Protein abundance in engineered Escherichia coli cells expressing an mKate2 reporter (rows 1–263 of 2111)

Engineered Escherichia coli cells carrying the red fluorescent reporter mKate2 were lysed whole in urea and their proteins measured by label-free data-independent mass spectrometry. These are the control cells of a study testing a degradation system in which a designed guide protein steers the arginine kinase McsB to a chosen target, so that the target is marked for destruction.

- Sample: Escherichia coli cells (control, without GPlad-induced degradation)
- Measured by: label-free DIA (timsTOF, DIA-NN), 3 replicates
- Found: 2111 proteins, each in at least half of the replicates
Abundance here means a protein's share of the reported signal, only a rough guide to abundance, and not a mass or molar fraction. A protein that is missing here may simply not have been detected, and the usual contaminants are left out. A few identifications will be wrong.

- Elongation factor Tu (tuf) [3.2%]
- Outer membrane protein A (ompA) [3.2%]
- Small ribosomal subunit protein uS9 (rpsI) [2.7%]
- Outer membrane porin protein C (ompC) [2%]
- Small ribosomal subunit protein uS4 (rpsD) [2%]
- 30S ribosomal protein S1 (rpsA) [1.7%]
- Large ribosomal subunit protein bL9 (rplI) [1.6%]
- Small ribosomal subunit protein uS13 (rpsM) [1.5%]
- Small ribosomal subunit protein bS21 (rpsU) [1.3%]
- Large ribosomal subunit protein uL6 (rplF) [1.3%]
- Large ribosomal subunit protein uL10 (rplJ) [1.2%]
- Large ribosomal subunit protein uL15 (rplO) [1.2%]
- Large ribosomal subunit protein uL22 (rplV) [0.96%]
- Large ribosomal subunit protein uL24 (rplX) [0.93%]
- Chaperonin GroEL (groL) [0.9%]
- Large ribosomal subunit protein bL12 (rplL) [0.88%]
- Cold shock protein (cspE) [0.86%]
- Small ribosomal subunit protein uS11 (rpsK) [0.79%]
- Small ribosomal subunit protein bS6 (rpsF) [0.78%]
- Dihydrolipoyl dehydrogenase (lpdA) [0.77%]
- Co-chaperonin GroES (groES) [0.75%]
- DNA-binding protein HU-alpha (hupA) [0.74%]
- Large ribosomal subunit protein uL2 (rplB) [0.73%]
- Pyruvate dehydrogenase E1 component (aceE) [0.73%]
- Elongation factor G (fusA) [0.67%]
- Outer membrane protein X (ompX) [0.67%]
- Alkyl hydroperoxide reductase C (ahpC) [0.67%]
- Small ribosomal subunit protein uS3 (rpsC) [0.65%]
- Large ribosomal subunit protein uL1 (rplA) [0.64%]
- DNA-binding protein (hns) [0.63%]
- Major outer membrane lipoprotein Lpp (lpp_2) [0.62%]
- Isocitrate dehydrogenase (icdA) [0.58%]
- Tryptophanase (tnaA) [0.57%]
- Large ribosomal subunit protein bL17 (rplQ) [0.57%]
- Chaperone protein DnaK (dnaK_2) [0.55%]
- Small ribosomal subunit protein uS10 (rpsJ) [0.54%]
- Glyceraldehyde-3-phosphate dehydrogenase (gap) [0.52%]
- Small ribosomal subunit protein uS5 (rpsE) [0.52%]
- Large ribosomal subunit protein uL13 (rplM) [0.49%]
- Small ribosomal subunit protein uS2 (rpsB) [0.48%]
- Large ribosomal subunit protein bL20 (rplT) [0.47%]
- ATP-dependent protease ATPase subunit HslU (hslU) [0.45%]
- Inorganic pyrophosphatase (ppa) [0.43%]
- DNA-directed RNA polymerase subunit beta (rpoB) [0.41%]
- Succinate--CoA ligase (sucC) [0.41%]
- Small ribosomal subunit protein uS17 (rpsQ) [0.39%]
- Aconitate hydratase B (acnB) [0.39%]
- Large ribosomal subunit protein uL3 (rplC) [0.39%]
- Cold shock protein 7.4 (cspA) [0.39%]
- Porin (ACN81_15465) [0.38%]
- Small ribosomal subunit protein uS7 (rpsG) [0.37%]
- Large ribosomal subunit protein bL19 (rplS) [0.37%]
- Trigger factor (tig) [0.35%]
- Large ribosomal subunit protein uL5 (rplE) [0.35%]
- D-ribose ABC transporter substrate-binding protein (rbsB) [0.35%]
- Large ribosomal subunit protein bL21 (rplU) [0.34%]
- Peptidoglycan-associated lipoprotein (pal) [0.33%]
- Acetyltransferase component of pyruvate dehydrogenase complex (aceF) [0.31%]
- Elongation factor Ts (tsf) [0.3%]
- Small ribosomal subunit protein bS20 (rpsT) [0.3%]
- Large ribosomal subunit protein bL28 (rpmB) [0.3%]
- 6-phosphogluconate dehydrogenase, decarboxylating (gndA) [0.29%]
- Succinate dehydrogenase iron-sulfur subunit (sdhB) [0.27%]
- Large ribosomal subunit protein bL32 (rpmF) [0.26%]
- DNA-directed RNA polymerase subunit beta' (rpoC) [0.25%]
- Glycerol kinase (glpK) [0.25%]
- Chaperone protein HtpG (htpG) [0.25%]
- Phosphoenolpyruvate-protein phosphotransferase (ptsI) [0.23%]
- Pyruvate kinase (pykF) [0.23%]
- Large ribosomal subunit protein bL25 (rplY) [0.23%]
- Phosphoglycerate kinase (pgk_3) [0.22%]
- 33 kDa chaperonin (hslO) [0.22%]
- ATP synthase subunit beta (atpD) [0.22%]
- 2,3-bisphosphoglycerate-dependent phosphoglycerate mutase (gpmA) [0.22%]
- ATP synthase subunit alpha (atpA) [0.2%]
- DNA-directed RNA polymerase subunit alpha (rpoA) [0.2%]
- Xanthine-guanine phosphoribosyltransferase (gpt) [0.19%]
- Transcription termination factor Rho (rho) [0.19%]
- Superoxide dismutase (sodB) [0.19%]
- Translation initiation factor IF-2 (infB) [0.19%]
- Succinate--CoA ligase (sucD) [0.18%]
- Translation initiation factor IF-1 (infA) [0.18%]
- Adenylate kinase (adk) [0.18%]
- 3-oxoacyl-[acyl-carrier-protein] synthase 1 (fabB) [0.18%]
- Transketolase (tkt) [0.18%]
- Succinate dehydrogenase flavoprotein subunit (BK292_21830) [0.18%]
- Acridine efflux pump (acrA) [0.18%]
- Malate dehydrogenase (mdh) [0.18%]
- PTS system glucose-specific EIICB component (ptsG_2) [0.17%]
- Chaperone protein ClpB (clpB) [0.17%]
- ATP-dependent protease subunit HslV (hslV) [0.17%]
- Alkyl hydroperoxide reductase subunit F (ahpF) [0.17%]
- Thioredoxin reductase (trxB) [0.16%]
- Fe/S biogenesis protein NfuA (nfuA) [0.16%]
- Phosphate acetyltransferase (pta) [0.16%]
- Ribosome-recycling factor (frr) [0.16%]
- Alanine--tRNA ligase (alaS) [0.15%]
- oxoglutarate dehydrogenase (succinyl-transferring) (sucA) [0.15%]
- Superoxide dismutase (sodA) [0.15%]
- Peptidyl-prolyl cis-trans isomerase (fklB) [0.15%]
- Formate acetyltransferase (pflB) [0.14%]
- Periplasmic protein (osmY) [0.14%]
- Adenosine deaminase (add) [0.14%]
- Small ribosomal subunit protein uS19 (rpsS) [0.14%]
- Lon protease (lon) [0.14%]
- ATP-dependent RNA helicase DeaD (deaD) [0.13%]
- ATP synthase subunit b (atpF) [0.13%]
- Phosphoenolpyruvate carboxykinase (ATP) (pckA) [0.13%]
- Single-stranded DNA-binding protein (ssb1) [0.13%]
- Nucleoside diphosphate kinase (ndk) [0.13%]
- Phosphopentomutase (deoB) [0.12%]
- Lysine--tRNA ligase (lysS) [0.12%]
- Chaperone protein DnaJ (dnaJ) [0.12%]
- PTS system mannose-specific EIIAB component (manX) [0.12%]
- Cell division protein FtsZ (ftsZ) [0.12%]
- Glycerol-3-phosphate transporter (glpT) [0.12%]
- Enoyl-[acyl-carrier-protein] reductase (fabI) [0.11%]
- PhoH-like protein (ybeZ) [0.11%]
- Asparagine--tRNA ligase (asnS) [0.11%]
- Biotin carboxylase (BK292_09915) [0.11%]
- Glycerol-3-phosphate dehydrogenase (glpD) [0.11%]
- Phenylalanine--tRNA ligase beta subunit (pheT) [0.11%]
- Threonine--tRNA ligase (thrS) [0.11%]
- Ribose-phosphate pyrophosphokinase (prsA) [0.11%]
- RNA polymerase sigma factor RpoD (rpoD) [0.11%]
- Iron-sulfur cluster assembly scaffold protein IscU (iscU) [0.1%]
- Aldehyde dehydrogenase (BK292_03950) [0.1%]
- 3-oxoacyl-[acyl-carrier-protein] synthase 2 (fabF) [0.1%]
- Methionine--tRNA ligase (metG) [0.1%]
- Glucose-specific PTS system EIIA component (crr) [0.1%]
- Lysine--tRNA ligase (lysS_1) [0.1%]
- Cysteine synthase (cysK) [0.1%]
- oligopeptidase A (prlC) [0.1%]
- Aminopeptidase N (pepN) [0.1%]
- Autonomous glycyl radical cofactor (yfiD) [0.1%]
- DNA-directed RNA polymerase subunit omega (rpoZ) [0.099%]
- Small heat shock protein IbpA (ibpA) [0.099%]
- Transcription termination/antitermination protein NusA (nusA) [0.098%]
- ADP-L-glycero-D-manno-heptose-6-epimerase (gmhD) [0.097%]
- Tryptophan--tRNA ligase (trpS) [0.096%]
- ATP synthase gamma chain (atpG) [0.096%]
- Adenine deaminase (adeD) [0.096%]
- Glutamate-1-semialdehyde 2,1-aminomutase (hemL) [0.096%]
- Outer membrane channel protein (tolC) [0.096%]
- Large ribosomal subunit assembly factor BipA (typA) [0.093%]
- Inosine-5'-monophosphate dehydrogenase (guaB) [0.092%]
- Large ribosomal subunit protein uL14 (rplN) [0.092%]
- L-lactate dehydrogenase (lldD) [0.092%]
- Aspartate ammonia-lyase (aspA) [0.091%]
- Aerobic respiration control protein ArcA (arcA) [0.09%]
- Aldehyde-alcohol dehydrogenase (adhE) [0.088%]
- Large ribosomal subunit protein uL16 (rplP) [0.087%]
- Phosphoheptose isomerase (lpcA) [0.087%]
- Phosphomannomutase (BK292_04120) [0.087%]
- Tyrosine--tRNA ligase (tyrS) [0.085%]
- Carbonic anhydrase (can) [0.084%]
- Dihydrolipoyllysine-residue succinyltransferase component of 2-oxoglutarate dehydrogenase complex (odhB) [0.084%]
- Peptidyl-prolyl cis-trans isomerase (fkpA) [0.084%]
- Citrate synthase (gltA) [0.083%]
- Uridine phosphorylase (udp) [0.083%]
- Co-chaperone YbbN (BK292_14130) [0.083%]
- Z-ring associated protein G (yhcB) [0.082%]
- NADH-quinone oxidoreductase subunit C/D (nuoC) [0.082%]
- Cell shape-determining protein MreB (mreB) [0.082%]
- DNA protection during starvation protein (dps) [0.081%]
- UPF0438 protein YifE (maoP) [0.081%]
- 3-oxoacyl-[acyl-carrier-protein] reductase (fabG_2) [0.079%]
- ATP-dependent 6-phosphofructokinase (pfkA) [0.079%]
- UTP--glucose-1-phosphate uridylyltransferase (galU) [0.077%]
- Fructose-bisphosphate aldolase (fba) [0.077%]
- Cell division protein DamX (damX) [0.077%]
- Serine--tRNA ligase (serS) [0.076%]
- Phenylalanine--tRNA ligase alpha subunit (pheS) [0.076%]
- Glucose-6-phosphate isomerase (pgi) [0.076%]
- Glutamine--fructose-6-phosphate aminotransferase [isomerizing] (glmS) [0.076%]
- Catabolite activator protein (crp) [0.076%]
- Polyribonucleotide nucleotidyltransferase (pnp) [0.075%]
- Peptide deformylase (def) [0.074%]
- Transcription termination/antitermination protein NusG (nusG) [0.074%]
- ATP-dependent zinc metalloprotease FtsH (ftsH) [0.073%]
- NADH-quinone oxidoreductase (BK292_05285) [0.073%]
- Acetyl-coenzyme A carboxylase carboxyl transferase subunit alpha (accA) [0.073%]
- Peptide chain release factor 2 (prfB) [0.073%]
- Aminotransferase (aspC_2) [0.073%]
- RNA polymerase-binding transcription factor DksA (dksA) [0.073%]
- Ribonuclease 3 (rnc) [0.071%]
- Elongation factor 4 (lepA) [0.07%]
- Ribonucleoside-diphosphate reductase (nrdA) [0.07%]
- Lipoyl synthase (lipA) [0.069%]
- Transcription antitermination protein NusB (nusB) [0.068%]
- Catalase-peroxidase (katG) [0.068%]
- Lipoprotein (metQ) [0.068%]
- Valine--tRNA ligase (valS) [0.068%]
- NADH-quinone oxidoreductase subunit I (nuoI) [0.068%]
- Chaperone protein Skp (skp) [0.067%]
- Mannose permease IID component (manZ) [0.067%]
- Protease HtpX (htpX) [0.067%]
- Uncharacterized protein (BK292_23760) [0.066%]
- Stringent starvation protein A (sspA) [0.066%]
- Ecotin (eco) [0.065%]
- Aspartate--tRNA ligase (aspS) [0.065%]
- DNA gyrase subunit A (gyrA) [0.064%]
- CTP synthase (pyrG) [0.064%]
- Cysteine--tRNA ligase (cysS) [0.064%]
- 30S ribosomal protein S12 methylthiotransferase accessory protein YcaO (ycaO) [0.063%]
- Delta-aminolevulinic acid dehydratase (hemB) [0.063%]
- S-adenosylmethionine synthase (metK) [0.063%]
- Glycine--tRNA ligase beta subunit (glyS) [0.062%]
- Signal recognition particle protein (ffh) [0.062%]
- Methionine aminopeptidase (map) [0.062%]
- Elongation factor P (efp) [0.062%]
- 2,3-bisphosphoglycerate-independent phosphoglycerate mutase (gpmM) [0.061%]
- Transcription elongation factor GreA (greA) [0.061%]
- UPF0234 protein YajQ (yajQ) [0.061%]
- Glycine dehydrogenase (decarboxylating) (gcvP) [0.061%]
- Large ribosomal RNA subunit accumulation protein YceD (yceD) [0.06%]
- Fumarate hydratase class I (BK292_18750) [0.06%]
- Membrane protein (slyB) [0.059%]
- Phosphoglucomutase (pgm) [0.059%]
- Proline--tRNA ligase (proS) [0.059%]
- Protein translocase subunit SecA (secA) [0.058%]
- Inositol-1-monophosphatase (suhB) [0.058%]
- 3-hydroxyacyl-[acyl-carrier-protein] dehydratase FabZ (fabZ) [0.058%]
- mannose-1-phosphate guanylyltransferase (manC) [0.058%]
- Long-chain fatty acid transport protein (fadL) [0.058%]
- Cysteine desulfurase IscS (iscS) [0.057%]
- LacI family DNA-binding transcriptional regulator (ycjW) [0.057%]
- Efflux pump membrane transporter (acrB) [0.057%]
- Isoleucine--tRNA ligase (ileS) [0.056%]
- DNA topoisomerase 1 (topA) [0.056%]
- Membrane protein insertase YidC (yidC) [0.056%]
- Glucose-6-phosphate 1-dehydrogenase (zwf) [0.056%]
- Thiol:disulfide interchange protein (dsbA) [0.056%]
- RNA-binding protein (yhbY) [0.056%]
- Probable transcriptional regulatory protein YebC (yebC) [0.055%]
- tRNA-2-methylthio-N(6)-dimethylallyladenosine synthase (miaB) [0.055%]
- Dihydropteridine reductase (nfnB) [0.055%]
- Cytochrome bo(3) ubiquinol oxidase subunit 1 (cyoB) [0.055%]
- Glutamine synthetase (glnA) [0.055%]
- L-serine dehydratase (sdaB) [0.054%]
- ATP-dependent Clp protease ATP-binding subunit ClpX (clpX) [0.054%]
- Probable cytosol aminopeptidase (pepA) [0.054%]
- Aminoacyl-histidine dipeptidase (pepD) [0.054%]
- L-threonine 3-dehydrogenase (tdh) [0.054%]
- Shikimate kinase 1 (aroK) [0.053%]
- NH(3)-dependent NAD(+) synthetase (nadE) [0.052%]
- Flavodoxin (fldA) [0.052%]
- glycerophosphodiester phosphodiesterase (glpQ) [0.052%]
- 4-hydroxy-tetrahydrodipicolinate synthase (dapA) [0.052%]
- Energy-dependent translational throttle protein EttA (yjjK) [0.052%]
- Purine nucleoside phosphorylase DeoD-type (deoD) [0.052%]
- 3-hydroxydecanoyl-[acyl-carrier-protein] dehydratase (fabA) [0.051%]
- Porphobilinogen deaminase (hemC) [0.051%]
- DNA gyrase subunit B (gyrB) [0.051%]
- Ribosomal RNA large subunit methyltransferase E (ftsJ) [0.051%]
- Transcriptional regulator (phoP) [0.05%]
- Adenylosuccinate synthetase (purA) [0.05%]
- DNA topoisomerase 4 subunit A (parC) [0.05%]
- Exoribonuclease 2 (rnb) [0.05%]
- Protein HflK (hflK) [0.049%]
- Translation initiation factor IF-3 (infC) [0.049%]
- 2-amino-3-ketobutyrate coenzyme A ligase (kbl) [0.049%]
- 2-hydroxyacid dehydrogenase (ldhA) [0.049%]

The most abundant proteins are the familiar core of a growing bacterium: elongation factor Tu, many ribosomal subunits, the chaperonin GroEL with GroES, and the outer membrane proteins OmpA, OmpC and OmpX. Central metabolic enzymes such as pyruvate dehydrogenase, isocitrate dehydrogenase and glyceraldehyde-3-phosphate dehydrogenase also rank high, as do the nucleoid proteins HU and H-NS.